# Cavia porcellus CTSB (Pept_C1 domain-containing protein)

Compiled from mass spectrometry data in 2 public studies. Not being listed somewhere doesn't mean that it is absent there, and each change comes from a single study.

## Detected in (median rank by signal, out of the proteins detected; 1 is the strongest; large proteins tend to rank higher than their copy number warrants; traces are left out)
- sclera [no. 940 of 6100 (1 study)]
- retina [no. 1100 of 6600 (1 study)]
- choroid [no. 1100 of 6700 (1 study)]
- cochlea [no. 530 of 1300 (1 study)]